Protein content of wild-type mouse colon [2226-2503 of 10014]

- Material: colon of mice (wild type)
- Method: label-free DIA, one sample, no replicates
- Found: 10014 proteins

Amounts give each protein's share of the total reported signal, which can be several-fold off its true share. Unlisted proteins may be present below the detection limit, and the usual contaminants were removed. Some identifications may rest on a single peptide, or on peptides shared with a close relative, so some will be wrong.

{"gene_name": "Ppp1r12c", "description": "Protein phosphatase 1 regulatory subunit 12C", "amount (ppm)": 65}
{"gene_name": "Septin6", "description": "Septin-6", "amount (ppm)": 65}
{"gene_name": "Acyp1", "description": "Acylphosphatase-1", "amount (ppm)": 65}
{"gene_name": "Cfdp1", "description": "Craniofacial development protein 1", "amount (ppm)": 65}
{"gene_name": "Itgb4", "description": "Integrin beta-4", "amount (ppm)": 65}
{"gene_name": "Atg4b", "description": "Cysteine protease ATG4B", "amount (ppm)": 65}
{"gene_name": "Ythdf1", "description": "YTH domain-containing family protein 1", "amount (ppm)": 65}
{"gene_name": "Nudcd1", "description": "NudC domain-containing protein 1", "amount (ppm)": 65}
{"gene_name": "Cog7", "description": "Conserved oligomeric Golgi complex subunit 7", "amount (ppm)": 65}
{"gene_name": "Csad", "description": "Cysteine sulfinic acid decarboxylase", "amount (ppm)": 65}
{"gene_name": "Rab11a", "description": "Ras-related protein Rab-11A", "amount (ppm)": 65}
{"gene_name": "Abcd3", "description": "ATP-binding cassette sub-family D member 3", "amount (ppm)": 65}
{"gene_name": "Msra", "description": "Mitochondrial peptide methionine sulfoxide reductase", "amount (ppm)": 65}
{"gene_name": "Ifitm3", "description": "Interferon-induced transmembrane protein 3", "amount (ppm)": 65}
{"gene_name": "Cnot1", "description": "CCR4-NOT transcription complex subunit 1", "amount (ppm)": 65}
{"gene_name": "Luc7l", "description": "Putative RNA-binding protein Luc7-like 1", "amount (ppm)": 65}
{"gene_name": "Csnk2a2", "description": "Casein kinase II subunit alpha'", "amount (ppm)": 65}
{"gene_name": "Sh3bgrl2", "description": "SH3 domain-binding glutamic acid-rich-like protein 2", "amount (ppm)": 65}
{"gene_name": "Akt1s1", "description": "Proline-rich AKT1 substrate 1", "amount (ppm)": 65}
{"gene_name": "Dynlt1", "description": "Dynein light chain Tctex-type 1", "amount (ppm)": 65}
{"gene_name": "Ago2", "description": "Protein argonaute-2", "amount (ppm)": 65}
{"gene_name": "Esyt2", "description": "Extended synaptotagmin-2", "amount (ppm)": 65}
{"gene_name": "Unc45a", "description": "Protein unc-45 homolog A", "amount (ppm)": 65}
{"gene_name": "Cmc1", "description": "COX assembly mitochondrial protein homolog", "amount (ppm)": 65}
{"gene_name": "Mad2l1", "description": "Mitotic spindle assembly checkpoint protein MAD2A", "amount (ppm)": 65}
{"gene_name": "Samd9l", "description": "Sterile alpha motif domain-containing protein 9-like", "amount (ppm)": 65}
{"gene_name": "Gga1", "description": "ADP-ribosylation factor-binding protein GGA1", "amount (ppm)": 65}
{"gene_name": "Mtmr11", "description": "Myotubularin-related protein 11", "amount (ppm)": 65}
{"gene_name": "Pmvk", "description": "Phosphomevalonate kinase", "amount (ppm)": 65}
{"gene_name": "Sec16a", "description": "Protein transport protein Sec16A", "amount (ppm)": 65}
{"gene_name": "Galnt1", "description": "Polypeptide N-acetylgalactosaminyltransferase 1", "amount (ppm)": 65}
{"gene_name": "P4ha1", "description": "Prolyl 4-hydroxylase subunit alpha-1", "amount (ppm)": 65}
{"gene_name": "Ints3", "description": "Integrator complex subunit 3", "amount (ppm)": 65}
{"gene_name": "Aldh1l2", "description": "Mitochondrial 10-formyltetrahydrofolate dehydrogenase", "amount (ppm)": 64}
{"gene_name": "Taok3", "description": "Serine/threonine-protein kinase TAO3", "amount (ppm)": 64}
{"gene_name": "Stom", "description": "Stomatin", "amount (ppm)": 64}
{"gene_name": "Map2k3", "description": "Dual specificity mitogen-activated protein kinase kinase 3", "amount (ppm)": 64}
{"gene_name": "Hacd3", "description": "Very-long-chain (3R)-3-hydroxyacyl-CoA dehydratase 3", "amount (ppm)": 64}
{"gene_name": "Prkar2b", "description": "cAMP-dependent protein kinase type II-beta regulatory subunit", "amount (ppm)": 64}
{"gene_name": "Prkci", "description": "Protein kinase C iota type", "amount (ppm)": 64}
{"gene_name": "Usp15", "description": "Ubiquitin carboxyl-terminal hydrolase 15", "amount (ppm)": 64}
{"gene_name": "Mrpl39", "description": "Large ribosomal subunit protein mL39", "amount (ppm)": 64}
{"gene_name": "Gabarapl2", "description": "Gamma-aminobutyric acid receptor-associated protein-like 2", "amount (ppm)": 64}
{"gene_name": "Nmi", "description": "N-myc-interactor", "amount (ppm)": 64}
{"gene_name": "Magt1", "description": "Dolichyl-diphosphooligosaccharide--protein glycosyltransferase subunit MAGT1", "amount (ppm)": 64}
{"gene_name": "Chmp3", "description": "Charged multivesicular body protein 3", "amount (ppm)": 64}
{"gene_name": "Sult1d1", "description": "Sulfotransferase 1 family member D1", "amount (ppm)": 64}
{"gene_name": "Faf1", "description": "FAS-associated factor 1", "amount (ppm)": 64}
{"gene_name": "Dhrs1", "description": "Dehydrogenase/reductase SDR family member 1", "amount (ppm)": 64}
{"gene_name": "Stat2", "description": "Signal transducer and activator of transcription 2", "amount (ppm)": 64}
{"gene_name": "Llgl2", "description": "LLGL scribble cell polarity complex component 2", "amount (ppm)": 64}
{"gene_name": "Tor1aip2", "description": "Torsin-1A-interacting protein 2", "amount (ppm)": 64}
{"gene_name": "Mrps17", "description": "Small ribosomal subunit protein uS17m", "amount (ppm)": 64}
{"gene_name": "Drg1", "description": "Developmentally-regulated GTP-binding protein 1", "amount (ppm)": 64}
{"gene_name": "Dhrs7b", "description": "Dehydrogenase/reductase SDR family member 7B", "amount (ppm)": 63}
{"gene_name": "Lrrc47", "description": "Leucine-rich repeat-containing protein 47", "amount (ppm)": 63}
{"gene_name": "Ifit1", "description": "Antiviral innate immune response effector IFIT1", "amount (ppm)": 63}
{"gene_name": "Tes", "description": "Testin", "amount (ppm)": 63}
{"gene_name": "Slc16a3", "description": "Monocarboxylate transporter 4", "amount (ppm)": 63}
{"gene_name": "Enpep", "description": "Glutamyl aminopeptidase", "amount (ppm)": 63}
{"gene_name": "Dctn3", "description": "Dynactin subunit 3", "amount (ppm)": 63}
{"gene_name": "Prpf38a", "description": "Pre-mRNA-splicing factor 38A", "amount (ppm)": 63}
{"gene_name": "Cops5", "description": "COP9 signalosome complex subunit 5", "amount (ppm)": 63}
{"gene_name": "Frk", "description": "Tyrosine-protein kinase FRK", "amount (ppm)": 63}
{"gene_name": "Rabl3", "description": "Rab-like protein 3", "amount (ppm)": 63}
{"gene_name": "Col18a1", "description": "Collagen alpha-1(XVIII) chain", "amount (ppm)": 63}
{"gene_name": "Oard1", "description": "ADP-ribose glycohydrolase OARD1", "amount (ppm)": 63}
{"gene_name": "Erc1", "description": "ELKS/Rab6-interacting/CAST family member 1", "amount (ppm)": 63}
{"gene_name": "Cul5", "description": "Cullin-5", "amount (ppm)": 63}
{"gene_name": "Snu13", "description": "NHP2-like protein 1", "amount (ppm)": 63}
{"gene_name": "Rad50", "description": "DNA repair protein RAD50", "amount (ppm)": 63}
{"gene_name": "Atg7", "description": "Ubiquitin-like modifier-activating enzyme ATG7", "amount (ppm)": 63}
{"gene_name": "Srpk2", "description": "SRSF protein kinase 2", "amount (ppm)": 63}
{"gene_name": "Gtf2i", "description": "General transcription factor II-I", "amount (ppm)": 63}
{"gene_name": "Ap1m2", "description": "AP-1 complex subunit mu-2", "amount (ppm)": 63}
{"gene_name": "Fap", "description": "Prolyl endopeptidase FAP", "amount (ppm)": 63}
{"gene_name": "Dkc1", "description": "H/ACA ribonucleoprotein complex subunit DKC1", "amount (ppm)": 63}
{"gene_name": "Kif1c", "description": "Kinesin-like protein KIF1C", "amount (ppm)": 63}
{"gene_name": "Prkag1", "description": "5'-AMP-activated protein kinase subunit gamma-1", "amount (ppm)": 63}
{"gene_name": "Maob", "description": "Amine oxidase [flavin-containing] B", "amount (ppm)": 63}
{"gene_name": "Nt5c2", "description": "Cytosolic purine 5'-nucleotidase", "amount (ppm)": 62}
{"gene_name": "Mtx1", "description": "Metaxin-1", "amount (ppm)": 62}
{"gene_name": "Fip1l1", "description": "Pre-mRNA 3'-end-processing factor FIP1", "amount (ppm)": 62}
{"gene_name": "Ctif", "description": "CBP80/20-dependent translation initiation factor", "amount (ppm)": 62}
{"gene_name": "Eif2b2", "description": "Translation initiation factor eIF2B subunit beta", "amount (ppm)": 62}
{"gene_name": "Epb41l3", "description": "Band 4.1-like protein 3", "amount (ppm)": 62}
{"gene_name": "Psmg1", "description": "Proteasome assembly chaperone 1", "amount (ppm)": 62}
{"gene_name": "Serpina1b", "description": "Alpha-1-antitrypsin 1-2", "amount (ppm)": 62}
{"gene_name": "Cwc27", "description": "Spliceosome-associated protein CWC27 homolog", "amount (ppm)": 62}
{"gene_name": "Arhgef1", "description": "Rho guanine nucleotide exchange factor 1", "amount (ppm)": 62}
{"gene_name": "Eif2b4", "description": "Translation initiation factor eIF2B subunit delta", "amount (ppm)": 62}
{"gene_name": "Atl2", "description": "Atlastin-2", "amount (ppm)": 62}
{"gene_name": "Mccc2", "description": "Methylcrotonoyl-CoA carboxylase beta chain, mitochondrial", "amount (ppm)": 62}
{"gene_name": "Slc12a7", "description": "Solute carrier family 12 member 7", "amount (ppm)": 62}
{"gene_name": "Raver1", "description": "Ribonucleoprotein PTB-binding 1", "amount (ppm)": 62}
{"gene_name": "Tmed3", "description": "Transmembrane emp24 domain-containing protein 3", "amount (ppm)": 62}
{"gene_name": "Ncbp1", "description": "Nuclear cap-binding protein subunit 1", "amount (ppm)": 62}
{"gene_name": "Snx12", "description": "Sorting nexin-12", "amount (ppm)": 62}
{"gene_name": "Pold2", "description": "DNA polymerase delta subunit 2", "amount (ppm)": 62}
{"gene_name": "Pde12", "description": "2',5'-phosphodiesterase 12", "amount (ppm)": 62}
{"gene_name": "Znf706", "description": "Zinc finger protein 706", "amount (ppm)": 61}
{"gene_name": "Serinc3", "description": "Serine incorporator 3", "amount (ppm)": 61}
{"gene_name": "Mrpl15", "description": "Large ribosomal subunit protein uL15m", "amount (ppm)": 61}
{"gene_name": "Mecr", "description": "Enoyl-[acyl-carrier-protein] reductase, mitochondrial", "amount (ppm)": 61}
{"gene_name": "Cpsf2", "description": "Cleavage and polyadenylation specificity factor subunit 2", "amount (ppm)": 61}
{"gene_name": "Rpia", "description": "Ribose-5-phosphate isomerase", "amount (ppm)": 61}
{"gene_name": "Col12a1", "description": "Collagen alpha-1(XII) chain", "amount (ppm)": 61}
{"gene_name": "Arfip2", "description": "Arfaptin-2", "amount (ppm)": 61}
{"gene_name": "Commd3", "description": "COMM domain-containing protein 3", "amount (ppm)": 61}
{"gene_name": "Tlr13", "description": "Toll-like receptor 13", "amount (ppm)": 61}
{"gene_name": "Ighg1", "description": "Ig gamma-1 chain C region secreted form", "amount (ppm)": 61}
{"gene_name": "Eef1e1", "description": "Eukaryotic translation elongation factor 1 epsilon-1", "amount (ppm)": 61}
{"gene_name": "Ptpn11", "description": "Tyrosine-protein phosphatase non-receptor type 11", "amount (ppm)": 61}
{"gene_name": "Mboat7", "description": "Membrane-bound acylglycerophosphatidylinositol O-acyltransferase MBOAT7", "amount (ppm)": 61}
{"gene_name": "Ankrd17", "description": "Ankyrin repeat domain-containing protein 17", "amount (ppm)": 61}
{"gene_name": "Ly6e", "description": "Lymphocyte antigen 6E", "amount (ppm)": 61}
{"gene_name": "Eppk1", "description": "Epiplakin", "amount (ppm)": 61}
{"gene_name": "Hnrnpul1", "description": "Heterogeneous nuclear ribonucleoprotein U-like protein 1", "amount (ppm)": 61}
{"gene_name": "Mmut", "description": "Methylmalonyl-CoA mutase, mitochondrial", "amount (ppm)": 61}
{"gene_name": "Nup35", "description": "Nucleoporin NUP35", "amount (ppm)": 61}
{"gene_name": "Fam162a", "description": "Protein FAM162A", "amount (ppm)": 61}
{"gene_name": "Eea1", "description": "Early endosome antigen 1", "amount (ppm)": 61}
{"gene_name": "Mapk1ip1l", "description": "MAPK-interacting and spindle-stabilizing protein-like", "amount (ppm)": 61}
{"gene_name": "Aldh7a1", "description": "Alpha-aminoadipic semialdehyde dehydrogenase", "amount (ppm)": 61}
{"gene_name": "Vps45", "description": "Vacuolar protein sorting-associated protein 45", "amount (ppm)": 61}
{"gene_name": "Smarcd2", "description": "SWI/SNF-related matrix-associated actin-dependent regulator of chromatin subfamily D member 2", "amount (ppm)": 61}
{"gene_name": "Ddi2", "description": "Protein DDI1 homolog 2", "amount (ppm)": 61}
{"gene_name": "Eps8l3", "description": "Epidermal growth factor receptor kinase substrate 8-like protein 3", "amount (ppm)": 61}
{"gene_name": "Mrpl41", "description": "Large ribosomal subunit protein mL41", "amount (ppm)": 61}
{"gene_name": "Plvap", "description": "Plasmalemma vesicle-associated protein", "amount (ppm)": 61}
{"gene_name": "Atxn10", "description": "Ataxin-10", "amount (ppm)": 61}
{"gene_name": "Tmem126a", "description": "Transmembrane protein 126A", "amount (ppm)": 61}
{"gene_name": "Hmox2", "description": "Heme oxygenase 2", "amount (ppm)": 61}
{"gene_name": "Fam76b", "description": "Protein FAM76B", "amount (ppm)": 61}
{"gene_name": "Tmem35b", "description": "Transmembrane protein 35B", "amount (ppm)": 61}
{"gene_name": "Tomm7", "description": "Mitochondrial import receptor subunit TOM7 homolog", "amount (ppm)": 61}
{"gene_name": "Ppp3ca", "description": "Protein phosphatase 3 catalytic subunit alpha", "amount (ppm)": 60}
{"gene_name": "Safb2", "description": "Scaffold attachment factor B2", "amount (ppm)": 60}
{"gene_name": "H6pd", "description": "GDH/6PGL endoplasmic bifunctional protein", "amount (ppm)": 60}
{"gene_name": "Prmt8", "description": "Protein arginine N-methyltransferase 8", "amount (ppm)": 60}
{"gene_name": "Ldah", "description": "Lipid droplet-associated hydrolase", "amount (ppm)": 60}
{"gene_name": "Tjp1", "description": "Tight junction protein 1", "amount (ppm)": 60}
{"gene_name": "Tomm34", "description": "Mitochondrial import receptor subunit TOM34", "amount (ppm)": 60}
{"gene_name": "Nif3l1", "description": "NIF3-like protein 1", "amount (ppm)": 60}
{"gene_name": "Timm9", "description": "Mitochondrial import inner membrane translocase subunit Tim9", "amount (ppm)": 60}
{"gene_name": "Exosc4", "description": "Exosome complex component RRP41", "amount (ppm)": 60}
{"gene_name": "Pon3", "description": "Serum paraoxonase/lactonase 3", "amount (ppm)": 60}
{"gene_name": "Pnpt1", "description": "Polyribonucleotide nucleotidyltransferase 1, mitochondrial", "amount (ppm)": 60}
{"gene_name": "Gpx7", "description": "Glutathione peroxidase 7", "amount (ppm)": 60}
{"gene_name": "Grk2", "description": "Beta-adrenergic receptor kinase 1", "amount (ppm)": 60}
{"gene_name": "Ralb", "description": "Ras-related protein Ral-B", "amount (ppm)": 60}
{"gene_name": "Hspa4l", "description": "Heat shock 70 kDa protein 4L", "amount (ppm)": 60}
{"gene_name": "Cnbp", "description": "CCHC-type zinc finger nucleic acid binding protein", "amount (ppm)": 60}
{"gene_name": "Prg2", "description": "Bone marrow proteoglycan", "amount (ppm)": 60}
{"gene_name": "Dis3l2", "description": "DIS3-like exonuclease 2", "amount (ppm)": 60}
{"gene_name": "Ptgr2", "description": "Prostaglandin reductase 2", "amount (ppm)": 60}
{"gene_name": "Tsg101", "description": "Tumor susceptibility gene 101 protein", "amount (ppm)": 60}
{"gene_name": "Stxbp1", "description": "Syntaxin-binding protein 1", "amount (ppm)": 60}
{"gene_name": "Phf5a", "description": "PHD finger-like domain-containing protein 5A", "amount (ppm)": 60}
{"gene_name": "Hexb", "description": "Beta-hexosaminidase subunit beta", "amount (ppm)": 60}
{"gene_name": "Fbxo22", "description": "F-box only protein 22", "amount (ppm)": 60}
{"gene_name": "Ctsa", "description": "Lysosomal protective protein", "amount (ppm)": 59}
{"gene_name": "Alox5ap", "description": "Arachidonate 5-lipoxygenase-activating protein", "amount (ppm)": 59}
{"gene_name": "Hdac2", "description": "Histone deacetylase 2", "amount (ppm)": 59}
{"gene_name": "Entpd2", "description": "Ectonucleoside triphosphate diphosphohydrolase 2", "amount (ppm)": 59}
{"gene_name": "Ldlr", "description": "Low-density lipoprotein receptor", "amount (ppm)": 59}
{"gene_name": "Serping1", "description": "Plasma protease C1 inhibitor", "amount (ppm)": 59}
{"gene_name": "Hspbp1", "description": "Hsp70-binding protein 1", "amount (ppm)": 59}
{"gene_name": "Sec62", "description": "Translocation protein SEC62", "amount (ppm)": 59}
{"gene_name": "Cox7a1", "description": "Cytochrome c oxidase subunit 7A1, mitochondrial", "amount (ppm)": 59}
{"gene_name": "Ankle2", "description": "Ankyrin repeat and LEM domain-containing protein 2", "amount (ppm)": 59}
{"gene_name": "Pccb", "description": "Propionyl-CoA carboxylase beta chain, mitochondrial", "amount (ppm)": 59}
{"gene_name": "Nob1", "description": "RNA-binding protein NOB1", "amount (ppm)": 59}
{"gene_name": "Stam2", "description": "Signal transducing adapter molecule 2", "amount (ppm)": 59}
{"gene_name": "Mrpl57", "description": "Large ribosomal subunit protein mL63", "amount (ppm)": 59}
{"gene_name": "Plek2", "description": "Pleckstrin-2", "amount (ppm)": 59}
{"gene_name": "Ak1", "description": "Adenylate kinase isoenzyme 1", "amount (ppm)": 59}
{"gene_name": "Ly6c1", "description": "Lymphocyte antigen 6C1", "amount (ppm)": 59}
{"gene_name": "Ttc1", "description": "Tetratricopeptide repeat protein 1", "amount (ppm)": 59}
{"gene_name": "Dctn5", "description": "Dynactin subunit 5", "amount (ppm)": 59}
{"gene_name": "Dhx32", "description": "Putative pre-mRNA-splicing factor ATP-dependent RNA helicase DHX32", "amount (ppm)": 59}
{"gene_name": "Map1lc3a", "description": "Microtubule-associated protein 1 light chain 3 alpha", "amount (ppm)": 59}
{"gene_name": "Engase", "description": "Cytosolic endo-beta-N-acetylglucosaminidase", "amount (ppm)": 59}
{"gene_name": "Nit2", "description": "Omega-amidase NIT2", "amount (ppm)": 59}
{"gene_name": "Bbox1", "description": "Gamma-butyrobetaine dioxygenase", "amount (ppm)": 59}
{"gene_name": "Pdzd11", "description": "PDZ domain-containing protein 11", "amount (ppm)": 59}
{"gene_name": "Hsd11b2", "description": "11-beta-hydroxysteroid dehydrogenase type 2", "amount (ppm)": 59}
{"gene_name": "Ngp", "description": "Neutrophilic granule protein", "amount (ppm)": 59}
{"gene_name": "Chmp4c", "description": "Charged multivesicular body protein 4c", "amount (ppm)": 59}
{"gene_name": "Arfgap1", "description": "ADP-ribosylation factor GTPase-activating protein 1", "amount (ppm)": 59}
{"gene_name": "Klc4", "description": "Kinesin light chain 4", "amount (ppm)": 59}
{"gene_name": "Mrpl13", "description": "Large ribosomal subunit protein uL13m", "amount (ppm)": 59}
{"gene_name": "Lnpep", "description": "Leucyl-cystinyl aminopeptidase", "amount (ppm)": 59}
{"gene_name": "Ogt", "description": "UDP-N-acetylglucosamine--peptide N-acetylglucosaminyltransferase 110 kDa subunit", "amount (ppm)": 59}
{"gene_name": "Ist1", "description": "IST1 homolog", "amount (ppm)": 59}
{"gene_name": "Endog", "description": "Endonuclease G, mitochondrial", "amount (ppm)": 59}
{"gene_name": "Arhgap15", "description": "Rho GTPase-activating protein 15", "amount (ppm)": 59}
{"gene_name": "Mrpl22", "description": "Large ribosomal subunit protein uL22m", "amount (ppm)": 58}
{"gene_name": "Krt18", "description": "Keratin, type I cytoskeletal 18", "amount (ppm)": 58}
{"gene_name": "Prkcd", "description": "Protein kinase C delta type", "amount (ppm)": 58}
{"gene_name": "Zc3h15", "description": "Zinc finger CCCH domain-containing protein 15", "amount (ppm)": 58}
{"gene_name": "Itpk1", "description": "Inositol-tetrakisphosphate 1-kinase", "amount (ppm)": 58}
{"gene_name": "Mrpl17", "description": "Large ribosomal subunit protein bL17m", "amount (ppm)": 58}
{"gene_name": "Zmpste24", "description": "CAAX prenyl protease 1 homolog", "amount (ppm)": 58}
{"gene_name": "Lims2", "description": "LIM and senescent cell antigen-like-containing domain protein 2", "amount (ppm)": 58}
{"gene_name": "Arsb", "description": "Arylsulfatase B", "amount (ppm)": 58}
{"gene_name": "Acy1", "description": "Aminoacylase-1", "amount (ppm)": 58}
{"gene_name": "Utp14b", "description": "U3 small nucleolar RNA-associated protein 14 homolog B", "amount (ppm)": 58}
{"gene_name": "Ssr2", "description": "Translocon-associated protein subunit beta", "amount (ppm)": 58}
{"gene_name": "Tradd", "description": "Tumor necrosis factor receptor type 1-associated DEATH domain protein", "amount (ppm)": 58}
{"gene_name": "Prpf4", "description": "U4/U6 small nuclear ribonucleoprotein Prp4", "amount (ppm)": 58}
{"gene_name": "Tram1", "description": "Translocating chain-associated membrane protein 1", "amount (ppm)": 58}
{"gene_name": "Ephx1", "description": "Epoxide hydrolase 1", "amount (ppm)": 58}
{"gene_name": "Map2k2", "description": "Dual specificity mitogen-activated protein kinase kinase 2", "amount (ppm)": 58}
{"gene_name": "Eif1ad", "description": "Probable RNA-binding protein EIF1AD", "amount (ppm)": 58}
{"gene_name": "Kpna2", "description": "Importin subunit alpha-1", "amount (ppm)": 58}
{"gene_name": "Ints6", "description": "Integrator complex subunit 6", "amount (ppm)": 58}
{"gene_name": "Znf593", "description": "Zinc finger protein 593", "amount (ppm)": 58}
{"gene_name": "Tmem109", "description": "Voltage-gated monoatomic cation channel TMEM109", "amount (ppm)": 58}
{"gene_name": "Slc35c1", "description": "GDP-fucose transporter 1", "amount (ppm)": 58}
{"gene_name": "Cnp", "description": "2',3'-cyclic-nucleotide 3'-phosphodiesterase", "amount (ppm)": 58}
{"gene_name": "Safb", "description": "Scaffold attachment factor B1", "amount (ppm)": 58}
{"gene_name": "Cggbp1", "description": "CGG triplet repeat-binding protein 1", "amount (ppm)": 58}
{"gene_name": "Sra1", "description": "Steroid receptor RNA activator 1", "amount (ppm)": 58}
{"gene_name": "Cpd", "description": "Carboxypeptidase D", "amount (ppm)": 58}
{"gene_name": "Micu2", "description": "Calcium uptake protein 2, mitochondrial", "amount (ppm)": 58}
{"gene_name": "Amz2", "description": "Archaemetzincin-2", "amount (ppm)": 58}
{"gene_name": "Trex1", "description": "Three-prime repair exonuclease 1", "amount (ppm)": 58}
{"gene_name": "Cep78", "description": "Centrosomal protein of 78 kDa", "amount (ppm)": 58}
{"gene_name": "Agtrap", "description": "Type-1 angiotensin II receptor-associated protein", "amount (ppm)": 58}
{"gene_name": "Mrpl19", "description": "Large ribosomal subunit protein bL19m", "amount (ppm)": 57}
{"gene_name": "Eif2b5", "description": "Translation initiation factor eIF2B subunit epsilon", "amount (ppm)": 57}
{"gene_name": "Pelp1", "description": "Proline-, glutamic acid- and leucine-rich protein 1", "amount (ppm)": 57}
{"gene_name": "Srp19", "description": "Signal recognition particle 19 kDa protein", "amount (ppm)": 57}
{"gene_name": "Fn1", "description": "Fibronectin", "amount (ppm)": 57}
{"gene_name": "Ifit3", "description": "Interferon-induced protein with tetratricopeptide repeats 3", "amount (ppm)": 57}
{"gene_name": "Mri1", "description": "Methylthioribose-1-phosphate isomerase", "amount (ppm)": 57}
{"gene_name": "Ube2z", "description": "Ubiquitin-conjugating enzyme E2 Z", "amount (ppm)": 57}
{"gene_name": "Nubp2", "description": "Cytosolic Fe-S cluster assembly factor NUBP2", "amount (ppm)": 57}
{"gene_name": "Pcmt1", "description": "Protein-L-isoaspartate(D-aspartate) O-methyltransferase", "amount (ppm)": 57}
{"gene_name": "Ppp6r1", "description": "Serine/threonine-protein phosphatase 6 regulatory subunit 1", "amount (ppm)": 57}
{"gene_name": "Cspg4", "description": "Chondroitin sulfate proteoglycan 4", "amount (ppm)": 57}
{"gene_name": "Fundc1", "description": "FUN14 domain-containing protein 1", "amount (ppm)": 57}
{"gene_name": "Adam10", "description": "Disintegrin and metalloproteinase domain-containing protein 10", "amount (ppm)": 57}
{"gene_name": "Stk25", "description": "Serine/threonine-protein kinase 25", "amount (ppm)": 57}
{"gene_name": "Coro2a", "description": "Coronin-2A", "amount (ppm)": 57}
{"gene_name": "Pde5a", "description": "cGMP-specific 3',5'-cyclic phosphodiesterase", "amount (ppm)": 57}
{"gene_name": "Col6a2", "description": "Collagen alpha-2(VI) chain", "amount (ppm)": 57}
{"gene_name": "Wasl", "description": "Actin nucleation-promoting factor WASL", "amount (ppm)": 57}
{"gene_name": "Chp1", "description": "Calcineurin B homologous protein 1", "amount (ppm)": 57}
{"gene_name": "Pam16", "description": "Mitochondrial import inner membrane translocase subunit TIM16", "amount (ppm)": 57}
{"gene_name": "Setd2", "description": "Histone-lysine N-methyltransferase SETD2", "amount (ppm)": 57}
{"gene_name": "Agps", "description": "Alkyldihydroxyacetonephosphate synthase, peroxisomal", "amount (ppm)": 57}
{"gene_name": "Sart3", "description": "Spliceosome associated factor 3, U4/U6 recycling protein", "amount (ppm)": 57}
{"gene_name": "Cd177", "description": "CD177 antigen", "amount (ppm)": 57}
{"gene_name": "Ubr4", "description": "E3 ubiquitin-protein ligase UBR4", "amount (ppm)": 57}
{"gene_name": "Nudt5", "description": "ADP-sugar pyrophosphatase", "amount (ppm)": 57}
{"gene_name": "Cd151", "description": "CD151 antigen", "amount (ppm)": 57}
{"gene_name": "Dnajb4", "description": "DnaJ homolog subfamily B member 4", "amount (ppm)": 57}
{"gene_name": "Tnfaip8l2", "description": "Tumor necrosis factor alpha-induced protein 8-like protein 2", "amount (ppm)": 56}
{"gene_name": "Cnpy3", "description": "Protein canopy homolog 3", "amount (ppm)": 56}
{"gene_name": "Morf4l1", "description": "Mortality factor 4-like protein 1", "amount (ppm)": 56}
{"gene_name": "Znrd2", "description": "Protein ZNRD2", "amount (ppm)": 56}
{"gene_name": "Lgalsl", "description": "Galectin-related protein", "amount (ppm)": 56}
{"gene_name": "Ppil1", "description": "Peptidyl-prolyl cis-trans isomerase-like 1", "amount (ppm)": 56}
{"gene_name": "Pcbd2", "description": "Pterin-4-alpha-carbinolamine dehydratase 2", "amount (ppm)": 56}
{"gene_name": "Mrps26", "description": "Small ribosomal subunit protein mS26", "amount (ppm)": 56}
{"gene_name": "Pias4", "description": "E3 SUMO-protein ligase PIAS4", "amount (ppm)": 56}
{"gene_name": "Nek7", "description": "Serine/threonine-protein kinase Nek7", "amount (ppm)": 56}
{"gene_name": "Carm1", "description": "Histone-arginine methyltransferase CARM1", "amount (ppm)": 56}
{"gene_name": "Osbpl3", "description": "Oxysterol-binding protein-related protein 3", "amount (ppm)": 56}
{"gene_name": "Psmd9", "description": "26S proteasome non-ATPase regulatory subunit 9", "amount (ppm)": 56}
{"gene_name": "H2-T23", "description": "H-2 class I histocompatibility antigen, D-37 alpha chain", "amount (ppm)": 56}
{"gene_name": "Scrn2", "description": "Secernin-2", "amount (ppm)": 56}
{"gene_name": "Gk", "description": "Glycerol kinase", "amount (ppm)": 56}
{"gene_name": "Vwa8", "description": "von Willebrand factor A domain-containing protein 8", "amount (ppm)": 56}
{"gene_name": "Parp14", "description": "Protein mono-ADP-ribosyltransferase PARP14", "amount (ppm)": 56}
{"gene_name": "Stard5", "description": "StAR-related lipid transfer protein 5", "amount (ppm)": 56}